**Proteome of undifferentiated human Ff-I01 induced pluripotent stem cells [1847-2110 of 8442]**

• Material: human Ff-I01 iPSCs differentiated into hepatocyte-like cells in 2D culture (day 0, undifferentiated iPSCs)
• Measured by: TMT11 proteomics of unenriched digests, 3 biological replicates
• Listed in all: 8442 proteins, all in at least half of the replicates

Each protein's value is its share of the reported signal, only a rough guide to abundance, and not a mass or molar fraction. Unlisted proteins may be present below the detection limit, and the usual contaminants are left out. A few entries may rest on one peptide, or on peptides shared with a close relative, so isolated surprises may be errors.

symbol	accession	amount (ppm)
DERA	Q9Y315	97
FHL1	Q13642	97
PRPS2	P11908	97
ZNF532	Q9HCE3	96
ZNF462	Q96JM2	96
TIAL1	Q01085	96
AS3MT	Q9HBK9	96
APMAP	Q9HDC9	96
MPRIP	Q6WCQ1	96
NUDT9	Q9BW91	96
TOMM34	Q15785	96
RRP1	P56182	96
TRIP12	Q14669	96
ALDH3A2	P51648	96
NDUFS8	O00217	96
CSK	P41240	96
LMAN2	Q12907	96
PPIE	Q9UNP9	96
SRSF11	Q05519	96
ATP6V1H	Q9UI12	95
BUD31	P41223	95
SRPRA	P08240	95
STAU2	E9PH62	95
HSPBP1	Q9NZL4	95
APLP2	Q06481	95
ERAP1	Q9NZ08	95
MIPEP	Q99797	95
COPE	O14579	95
UTP6	Q9NYH9	95
ROR1	Q01973	95
SAMM50	Q9Y512	95
LAMP1	P11279	95
SNAP23	O00161	94
NOP14	P78316	94
TECR	Q9NZ01	94
PIR	O00625	94
H1-10	Q92522	94
MGST1	P10620	94
RHEB	Q15382	94
BRD3	Q15059	94
CYP51A1	Q16850	94
LPP	Q93052	94
UTP4	Q969X6	94
CPOX	P36551	94
STRIP1	Q5VSL9	93
GOLGA2	Q08379	93
OGFOD1	Q8N543	93
OCIAD2	Q56VL3	93
MMP14	P50281	93
DLG1	Q12959	93
AGRN	O00468	93
TTC4	O95801	93
INTS3	Q68E01	93
VTA1	Q9NP79	93
PXN	F5GZ78	93
EIF2B3	Q9NR50	93
CCDC124	Q96CT7	93
NBN	O60934	93
NOP53	Q9NZM5	93
CNOT3	O75175	93
GINS1	Q14691	92
P4HA1	P13674	92
VPS26A	O75436	92
LRRC59	Q96AG4	92
STRN	O43815	92
MACROH2A2	Q9P0M6	92
PQBP1	O60828	92
THUMPD3	Q9BV44	92
SNRPG	P62308	92
FAM136A	Q96C01	92
EIF4G3	O43432	92
EXOSC9	Q06265	92
LCMT1	Q9UIC8	92
AKAP13	Q12802	91
RPL37A	C9J4Z3	91
PLD3	Q8IV08	91
HIBADH	P31937	91
GIGYF2	Q6Y7W6	91
COLGALT1	Q8NBJ5	91
BCLAF1	Q9NYF8	91
SHC1	P29353	91
DYNLT1	P63172	91
DNAJB6	O75190	91
YTHDF1	Q9BYJ9	91
RCN2	Q14257	91
RAVER1	E9PAU2	91
CLASP2	O75122	91
CYB5A	P00167	91
EXOSC1	Q9Y3B2	91
PPP2R1B	P30154	90
STUB1	Q9UNE7	90
EXOC5	O00471	90
VPS28	Q9UK41	90
KIAA1217	Q5T5P2	90
PPP4R2	Q9NY27	90
SEC16A	O15027	90
TES	Q9UGI8	90
PPIG	Q13427	90
DHCR24	Q15392	90
LUC7L	Q9NQ29	90
CMTR1	Q8N1G2	90
EXOSC2	A3KFL2	90
TFCP2	Q12800	90
EXOC1	Q9NV70	90
WASHC2A	Q641Q2	90
ZC3HC1	C9J0I9	90
PDLIM7	Q9NR12	90
BCKDHA	P12694	90
RTCA	O00442	90
UHRF1	Q96T88	90
MTR	Q99707	90
SMAP	O00193	89
NDUFA6	P56556	89
CRABP2	P29373	89
PEX19	P40855	89
ADA	P00813	89
WDR48	Q8TAF3	89
PRIM2	P49643	89
GTF3C3	Q9Y5Q9	89
GMPR2	H0YMB3	89
CRK	P46108	89
SEH1L	Q96EE3	89
SUGP1	Q8IWZ8	89
NUP43	Q8NFH3	88
POLD2	P49005	88
TRA2A	Q13595	88
TFIP11	Q9UBB9	88
POLR1A	O95602	88
MYO18A	J3KNX9	88
SORL1	Q92673	88
GTF3C5	H7BY84	88
RCL1	Q9Y2P8	88
OSBPL9	B1AKJ6	88
LAMB1	G3XAI2	88
ISOC1	Q96CN7	88
TBC1D13	Q9NVG8	88
MRPL9	Q9BYD2	88
THOC5	Q13769	88
EDF1	O60869	88
BMS1	Q14692	88
FSTL1	Q12841	87
DPF2	Q92785	87
SAFB2	Q14151	87
GLMN	Q92990	87
UBE2G1	P62253	87
TST	Q16762	87
ADD3	Q9UEY8	87
FNTA	P49354	87
ZCCHC8	Q6NZY4	87
LSG1	Q9H089	87
MRPL1	Q9BYD6	87
PREPL	Q4J6C6	87
XAB2	F5H315	87
HPF1	Q9NWY4	87
DNAJC2	Q99543	87
TUBB6	Q9BUF5	87
SPATS2L	Q9NUQ6	87
PITPNA	Q00169	86
AHCTF1	Q8WYP5	86
SIRT1	Q96EB6	86
ATP5PB	P24539	86
TRIP6	Q15654	86
PRKAR1A	P10644	86
TRMT1L	Q7Z2T5	86
CIAO1	O76071	86
ARL1	P40616	86
HOOK1	Q9UJC3	86
CAT	P04040	86
ATG3	Q9NT62	86
NUBP1	P53384	86
HSP90AB4P	Q58FF6	86
CPSF4	O95639	86
WDR44	Q5JSH3	86
KNOP1	Q1ED39	86
ATP5F1D	P30049	86
MRPL43	B1AL05	85
CERT1	Q9Y5P4	85
RRP9	O43818	85
ZNF207	J3QRS9	85
PPHLN1	F8W0Q9	85
PPIF	P30405	85
VPS4A	Q9UN37	85
CCDC47	Q96A33	85
TXLNG	Q9NUQ3	85
NOSIP	Q9Y314	85
DBNL	Q9UJU6	85
NDUFA9	Q16795	85
VPS33B	Q9H267	85
PSME4	Q14997	84
POLB	P06746	84
EXOSC7	Q15024	84
VAPB	O95292	84
SELENBP1	Q13228	84
PUS1	G8JLB3	84
PML	P29590	84
ROCK2	O75116	84
DIABLO	Q9NR28	84
DCAF13	Q9NV06	84
CEP170	Q5SW79	84
SNRPE	P62304	84
VWA5A	O00534	84
BTAF1	O14981	84
TSFM	P43897	84
SMYD5	Q6GMV2	84
ABRACL	Q9P1F3	84
NOL10	Q9BSC4	84
ADAM10	O14672	84
SH3GLB2	B7ZC38	83
SFN	P31947	83
POLR2C	P19387	83
RNF213	Q63HN8	83
CISD1	Q9NZ45	83
SLC25A11	I3L1P8	83
PNKP	Q96T60	83
BAIAP2	Q9UQB8	83
YARS2	Q9Y2Z4	83
RPL39P5	Q59GN2	83
MEX3A	A1L020	83
CAP2	P40123	83
FADS2	O95864	83
GNL3L	Q9NVN8	83
ESF1	Q9H501	83
SBDS	Q9Y3A5	82
ITPA	Q9BY32	82
POLR3A	O14802	82
NCOA5	Q9HCD5	82
E7ETU3	E7ETU3	82
PDHX	O00330	82
CENPH	Q9H3R5	82
CWC15	Q9P013	82
INTS13	Q9NVM9	82
LMAN1	P49257	82
TRIR	Q9BQ61	82
INTS1	Q8N201	82
UBL5	Q9BZL1	82
NDUFA13	J3KN00	82
UTP18	Q9Y5J1	82
SPAG7	O75391	81
NDUFS6	O75380	81
AARS2	Q5JTZ9	81
NME4	H0Y6J0	81
TIGAR	Q9NQ88	81
HDHD5	Q9BXW7	81
WASF2	Q9Y6W5	81
CMSS1	Q9BQ75	81
RBBP6	Q7Z6E9	81
PRNPIP	B4DEX5	81
WDFY1	Q8IWB7	81
MTX2	O75431	81
ADK	P55263	81
FANCD2	Q9BXW9	81
TBRG4	Q969Z0	81
RBM27	Q9P2N5	80
CSTF2	E7EWR4	80
UFD1	Q92890	80
GCLC	P48506	80
RPRD1B	Q9NQG5	80
SMARCC2	Q8TAQ2	80
PAPSS2	E7ER89	80
MAP2K2	P36507	80
PLOD1	Q02809	80
PDCD10	C9J5C3	80
MAPKAPK2	P49137	80
LAMTOR2	Q9Y2Q5	80